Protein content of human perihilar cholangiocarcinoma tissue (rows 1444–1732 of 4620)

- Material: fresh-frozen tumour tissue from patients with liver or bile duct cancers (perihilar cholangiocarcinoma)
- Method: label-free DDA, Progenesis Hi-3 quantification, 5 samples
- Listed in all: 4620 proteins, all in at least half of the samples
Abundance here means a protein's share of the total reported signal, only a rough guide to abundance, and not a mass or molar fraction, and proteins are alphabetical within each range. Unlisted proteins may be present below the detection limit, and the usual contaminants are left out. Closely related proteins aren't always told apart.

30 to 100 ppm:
ABCB10 [Q9NRK6]; ABCC1 [P33527]; ABHD16A [O95870]; ACADSB [P45954]; ACOT13 [Q9NPJ3]; ACSL5 [Q9ULC5]; ADAM10 [O14672]; ADAR [P55265]; ADH4 [P08319]; AGPAT1 [Q99943]; AGT [P01019]; AHCY [P23526]; AIMP1 [Q12904]; AIMP2 [Q13155].
AK1 [P00568]; AK3 [Q9UIJ7]; AKR1B1 [P15121]; AKR1B10 [O60218]; AKR1C2 [P52895]; ALG1 [Q9BT22]; AMBP [P02760]; ANO10 [Q9NW15]; ANO6 [Q4KMQ2]; ANXA8 [P13928]; AP2S1 [P53680]; ARMC1 [Q9NVT9]; ARMC10 [Q8N2F6]; ARMH3 [Q5T2E6].
ATAD1 [Q8NBU5]; ATIC [P31939]; ATP6V1E1 [P36543]; ATP6V1H [Q9UI12]; AZGP1 [P25311]; B4GAT1 [O43505]; BAAT [Q14032]; BCAM [P50895]; BCS1L [Q9Y276]; C8A [P07357]; CAMK2G [Q13555]; CD109 [Q6YHK3]; CD276 [Q5ZPR3]; CDH13 [P55290].
CEACAM5 [P06731]; CHID1 [Q9BWS9]; CHMP6 [Q96FZ7]; CLCC1 [Q96S66]; CLEC3B [P05452]; CNN1 [P51911]; CNOT1 [A5YKK6]; CNP [P09543]; COA1 [Q9GZY4]; COL1A2 [P08123]; COPS9 [Q8WXC6]; CORO1A [P31146]; CPVL [Q9H3G5]; CRYAB [P02511].
CSNK2A1 [P68400]; CXADR [P78310]; CYP20A1 [Q6UW02]; CYP27A1 [Q02318]; CYP2C9 [P11712]; CYP51A1 [Q16850]; CYRIB [Q9NUQ9]; DAG1 [Q14118]; DAP3 [P51398]; DBN1 [Q16643]; DCTN1 [Q14203]; DDX18 [Q9NVP1]; DDX21 [Q9NR30]; DDX5 [P17844].
DDX6 [P26196]; DEGS1 [O15121]; DGAT1 [O75907]; DHODH [Q02127]; DIABLO [Q9NR28]; DNM2 [P50570]; DPEP1 [P16444]; DPY30 [Q9C005]; DSP [P15924]; ECE1 [P42892]; ECI2 [O75521]; EEF1E1 [O43324]; EFTUD2 [Q15029]; EHD1 [Q9H4M9].
EIF3C [Q99613]; EIF3G [O75821]; ELAVL1 [Q15717]; ENPP1 [P22413]; EPS8L2 [Q9H6S3]; ERGIC2 [Q96RQ1]; FARSB [Q9NSD9]; FBL [P22087]; FBLN2 [P98095]; FECH [P22830]; FERMT2 [Q96AC1]; FKBP3 [Q00688]; FKBP8 [Q14318]; FLNC [Q14315].
FTCD [O95954]; FTH1 [P02794]; FUCA1 [P04066]; GADD45GIP1 [Q8TAE8]; GALNT4 [Q8N4A0]; GCDH [Q92947]; GCN1 [Q92616]; GDE1 [Q9NZC3]; GFM1 [Q96RP9]; GFPT1 [Q06210]; GLO1 [Q04760]; GLYR1 [Q49A26]; GNS [P15586]; GOLGA2 [Q08379].
GOLM2 [Q6P4E1]; GORASP2 [Q9H8Y8]; GOSR2 [O14653]; GOT1 [P17174]; GPAA1 [O43292]; GPC1 [P35052]; GPC4 [O75487]; GPR89A [B7ZAQ6]; GPX1 [P07203]; GSR [P00390]; GSTO1 [P78417]; HCCS [P53701]; HDGFL3 [Q9Y3E1]; HEXA [P06865].
HEXB [P07686]; HK2 [P52789]; HLA-E [P13747]; HNRNPA0 [Q13151]; HSD11B1 [P28845]; HTRA2 [O43464]; IGHG3 [P01860]; IGHV3-7 [P01780]; IGKV4-1 [P06312]; INF2 [Q27J81]; IQGAP2 [Q13576]; ITGA5 [P08648]; ITGB6 [P18564]; ITM2B [Q9Y287].
IVD [P26440]; KCTD21 [Q4G0X4]; KPNA4 [O00629]; LAD1 [O00515]; LAMA1 [P25391]; LARS1 [Q9P2J5]; LCLAT1 [Q6UWP7]; LGALS9 [O00182]; LPP [Q93052]; LRPAP1 [P30533]; LRRC8A [Q8IWT6]; LSM7 [Q9UK45]; LYN [P07948]; MACROH2A1 [O75367].
MAGOH [P61326]; MAN1A2 [O60476]; MCCC1 [Q96RQ3]; ME2 [P23368]; MECR [Q9BV79]; MGAT1 [P26572]; MGAT2 [Q10469]; MICU2 [Q8IYU8]; MMP2 [P08253]; MMP9 [P14780]; MOB4 [Q9Y3A3]; MRPL13 [Q9BYD1]; MRPL24 [Q96A35]; MRPL39 [Q9NYK5].
MRPL41 [Q8IXM3]; MRPL45 [Q9BRJ2]; MRPL46 [Q9H2W6]; MRPS23 [Q9Y3D9]; MT-ND1 [P03886]; MYH11 [P35749]; MYO1F [O00160]; MZB1 [Q8WU39]; NAGK [Q9UJ70]; NAXE [Q8NCW5]; NIPSNAP3A [Q9UFN0]; NOP56 [O00567]; NPEPPS [P55786]; NUP210 [Q8TEM1].
OAT [P04181]; OGDHL [Q9ULD0]; OLFML3 [Q9NRN5]; ORM2 [P19652]; OSBPL8 [Q9BZF1]; PABPN1 [Q86U42]; PAFAH1B2 [P68402]; PARP4 [Q9UKK3]; PBXIP1 [Q96AQ6]; PCBD1 [P61457]; PCCA [P05165]; PCCB [P05166]; PCOLCE [Q15113]; PDLIM3 [Q53GG5].
PDP1 [Q9P0J1]; PEX19 [P40855]; PFDN2 [Q9UHV9]; PGM1 [P36871]; PHGDH [O43175]; PICALM [Q13492]; PLBD1 [Q6P4A8]; PNLIP [P16233]; PODXL [O00592]; PON3 [Q15166]; PPA2 [Q9H2U2]; PPL [O60437]; PPP1CA [P62136]; PRKAR1A [P10644].
PRKAR2B [P31323]; PRKCA [P17252]; PRKRA [O75569]; PSIP1 [O75475]; PSMA4 [P25789]; PSMD3 [O43242]; PSMD8 [P48556]; PTGES [O14684]; PTGFRN [Q9P2B2]; PUF60 [Q9UHX1]; RAB32 [Q13637]; RAB3B [P20337]; RAD21 [O60216]; RANBP1 [P43487].
RBM12 [Q9NTZ6]; RDH14 [Q9HBH5]; RHOT2 [Q8IXI1]; RMDN2 [Q96LZ7]; RNF213 [Q63HN8]; RNH1 [P13489]; RPL8 [P62917]; RPS26 [P62854]; RPS27L [Q71UM5]; RSL1D1 [O76021]; S100A13 [Q99584]; SAP18 [O00422]; SDC1 [P18827]; SEC23IP [Q9Y6Y8].
SEC24C [P53992]; SEC61B [P60468]; SELENBP1 [Q13228]; SGCD [Q92629]; SLC16A3 [O15427]; SLC1A5 [Q15758]; SLC2A2 [P11168]; SLC2A3 [P11169]; SLC44A1 [Q8WWI5]; SMU1 [Q2TAY7]; SNRPA [P09012]; SNX2 [O60749]; SOD3 [P08294]; SORBS1 [Q9BX66].
SPARC [P09486]; SPR [P35270]; SRC [P12931]; SRP72 [O76094]; SRSF9 [Q13242]; SSB [P05455]; ST6GAL1 [P15907]; STAT3 [P40763]; STAU1 [O95793]; STX8 [Q9UNK0]; STXBP3 [O00186]; SUCLG1 [P53597]; SYNGR2 [O43760]; TALDO1 [P37837].
TCIRG1 [Q13488]; TJP1 [Q07157]; TKFC [Q3LXA3]; TM9SF1 [O15321]; TMEM245 [Q9H330]; TMEM65 [Q6PI78]; TMEM70 [Q9BUB7]; TMEM97 [Q5BJF2]; TMT1B [Q6UX53]; TOP1 [P11387]; TVP23C [Q96ET8]; UFL1 [O94874]; UFM1 [P61960]; UFSP2 [Q9NUQ7].
UGT2B7 [P16662]; UQCRH [P07919]; UQCRQ [O14949]; USO1 [O60763]; USP5 [P45974]; VIL1 [P09327]; VKORC1 [Q9BQB6]; VKORC1L1 [Q8N0U8]; VWA1 [Q6PCB0].